Homo sapiens TBC1D31 – TBC1 domain family member 31

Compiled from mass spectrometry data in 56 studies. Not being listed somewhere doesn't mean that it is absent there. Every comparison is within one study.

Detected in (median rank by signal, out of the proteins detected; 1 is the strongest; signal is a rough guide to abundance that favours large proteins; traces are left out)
- interventricular septum; #2400 of 5400 (1 study)
- NCI-H660 cells; #3400 of 9500 (1 study)
- D283 Med cells; #3700 of 9600 (1 study)
- KBM-7 cells; #3700 of 7500 (1 study)
- memory T cells; #3200 of 5500 (1 study)
- T-REx-293 cells; #4100 of 8900 (1 study)
- naive T cells; #3300 of 5400 (1 study)
- LS1034 cells; #4000 of 7900 (1 study)
- A549 cells; #3900 of 7200 (3 studies, 2200 to 4500)
- HEK293 Flp-In cells; #4300 of 8400 (1 study)
- HAP1 cells; #4100 of 7200 (2 studies, 2200 to 5900)
- Jurkat cells; #4200 of 7100 (2 studies, 3400 to 5000)
- HEK293 cells; #4800 of 8200 (4 studies, 3900 to 6000)
- RC-K8 cells; #4700 of 7800 (1 study)
- OV231 cells; #4700 of 7200 (1 study)
- SEM cells; #5100 of 8100 (1 study)
- OV81.2 cells; #4800 of 7200 (1 study)
- K562 cells; #5100 of 8100 (3 studies, 780 to 5400)
- HEK293T cells; #5000 of 7600 (3 studies, 4200 to 5300)
- induced pluripotent stem cells; #5100 of 7900 (2 studies)
- OVCAR-3 cells; #5000 of 7300 (1 study)
- KYSE-270 cells; #5400 of 8300 (1 study)
- BT-549 cells; #5200 of 7500 (1 study)
- JJN-3 cells; #5600 of 8400 (1 study)
- NALM-6 cells; #5500 of 8100 (1 study)
- LS180 cells; #6400 of 11000 (1 study)
- COR-L24 cells; #5700 of 8500 (1 study)
- Flp-In T-REx 293 cells; #5700 of 8300 (1 study)
- LNCaP cells; #6100 of 8800 (1 study)
- Huh7 cells; #7100 of 11000 (1 study)
- 1321N1 cells; #7300 of 11000 (1 study)

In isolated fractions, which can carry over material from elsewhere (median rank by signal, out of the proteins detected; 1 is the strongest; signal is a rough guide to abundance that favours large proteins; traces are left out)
- KE-37 cells, centrosomes; #200 of 3000 (1 study)

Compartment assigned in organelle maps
- centrosome; HEK293 cells
- Golgi apparatus, including endosome and lysosome (UniProt gives cytoplasm and cytoskeleton); MCF7 cells, NCI-H322 cells

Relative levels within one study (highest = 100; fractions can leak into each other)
- SK-BR-3 cells 100, BT-549 cells 72, HCC1937 cells 54, HCC1187 cells 52, down to HCC1569 cells 38
- HCC1419 cells 100, SUM149PT cells 68, T47D cells 67, HCC38 cells 61, down to BT-20 cells 45
- MDA-MB-468 cells 100, BT-549 cells 91, HCC1937 cells 70, HCC1599 cells 70, down to SUM185PE cells 45
- SUP-B15 cells 100, MOLT-14 cells 68, KOPN-8 cells 56, 697 cells 55, down to PEER cells 22
- fractions of HEK293T cells: microsomes 100, REEP5-positive ER membrane vesicles 89, whole 38
- fractions of HEK293T cells: microsomes 100, SEC61b-positive ER membrane vesicles 47, whole 23

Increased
- early-stage non-small cell lung cancer tumours | large cell neuroendocrine carcinoma vs adenocarcinoma | 1.4x (n=10)
- human OVCAR-8 ovarian cancer cells | ATG9A knockout vs sgGAL4 control | 1.5x (n=3)

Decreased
- human A549 lung carcinoma cells | cisplatin vs dimethylformamide vehicle | 2.3x (n=5)
- primary B cells isolated from human peripheral blood and cultured | EBV infection (2 days) vs uninfected | 1.6x (n=3)
- primary B cells isolated from human peripheral blood and cultured | EBV infection (4 days) vs uninfected | 1.8x (n=3)
- primary B cells isolated from human peripheral blood and cultured | EBV infection (7 days) vs uninfected | 1.7x (n=3)
- primary B cells isolated from human peripheral blood and cultured | EBV infection (14 days) vs uninfected | 1.7x (n=3)
- primary B cells isolated from human peripheral blood and cultured | EBV infection (28 days) vs uninfected | 1.5x (n=3)
- human HCT-116 colon cancer cells | CB039 (24 h) vs DMSO | quantified only in DMSO (n=4)
- human HEK293T cells | chronic heat stress 39 °C for 1 day vs 37 °C, Hsp90β knockout | 1.8x (n=3)
- human HEK293T cells | chronic heat stress 39 °C for 4 days vs 37 °C, Hsp90β knockout | 1.6x (n=3)
- human hiPSC-derived Ngn2-induced neurons vs human hiPSCs | Ngn2-induced neurons (18 days) vs hiPSCs | 17x (n=2)
- human iPSC-derived endothelial cells vs human induced pluripotent stem cells | iPSC-derived endothelial cells (day 21) vs undifferentiated iPSCs | 4.3x (n=3)
- human K562 leukemia cells | CDS2 knockout vs control sgRNA | 1.7x (n=4)
- human K562 chronic myeloid leukemia cells and their imatinib-resistant derivative ImR | imatinib-resistant ImR vs parental K562, both drug-free | 1.9x (n=4)
- human PaTu-8988T pancreatic cancer cells | 5 uM brequinar (24 h) vs DMSO | 1.5x (n=3)

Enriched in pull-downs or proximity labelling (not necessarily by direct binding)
- anti-HA pull-downs from human HEK293T cells | HA-GABARAP-L2 WT pull-down vs HA-only control | quantified only in GABARAP-L2 WT (n=3)
- anti-HA pull-downs from human HEK293T cells | HA-GABARAP-L2 S87/88A pull-down vs HA-only control | quantified only in S87/88A (n=3)
- anti-HA pull-downs from human HEK293T cells | HA-GABARAP-L2 S87/88D pull-down vs HA-only control | quantified only in S87/88D (n=3)
- streptavidin pull-downs of APEX2-biotinylated proteins from human HEK293T cells | late endosome/lysosome APEX2 (LAMTOR1) vs cytosolic APEX2 (NES) | 2.7x (n=3)
- biotinylated peptide pull-downs from human HEK293T cell lysate | EGFR PRM peptide pull-down vs scrambled peptide pull-down | quantified only in EGFR PRM (n=3, technical repeats)
- streptavidin pull-downs of biotinylated proteins from human HEK293 T-REx cells expressing miniTurboID-V5 | PRICKLE2 miniTurboID vs miniTurboID alone | 4x (n=5)
- streptavidin pull-downs of biotinylated proteins from human HEK293 T-REx cells expressing miniTurboID-V5 | PRICKLE3 miniTurboID vs miniTurboID alone | 3.8x (n=5)
- streptavidin pull-downs of biotinylated proteins from human MRC-5/hTERT lung fibroblasts expressing TurboID fusions | IRF9-TurboID vs TurboID-GFP, both with IFN-α2 for 20 min | 3x (n=3)
- streptavidin pull-downs of biotinylated proteins from human MRC-5/hTERT lung fibroblasts expressing TurboID fusions | IRF9-TurboID vs TurboID-GFP, both with IFN-α2 for 120 min | 2.8x (n=3)
- streptavidin pull-downs of biotinylated proteins from human MRC-5/hTERT lung fibroblasts expressing TurboID fusions | TYK2-TurboID vs TurboID-GFP-NES, no IFN-α2 | 3.4x (n=3)
- streptavidin pull-downs of biotinylated proteins from human MRC-5/hTERT lung fibroblasts expressing TurboID fusions | TYK2-TurboID vs TurboID-GFP-NES, both with IFN-α2 for 20 min | 4.8x (n=3)
- streptavidin pull-downs of biotinylated proteins from human MRC-5/hTERT lung fibroblasts expressing TurboID fusions | TYK2-TurboID vs TurboID-GFP-NES, both with IFN-α2 for 120 min | 4.6x (n=3)

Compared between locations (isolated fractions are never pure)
- human HEK293T cells expressing cleavable epitope-tagged REEP5 | microsomes vs cell lysate | 2.5x higher (n=3)
- human HEK293T cells expressing cleavable epitope-tagged SEC61b | microsomes vs cell lysate | 3.8x higher (n=3)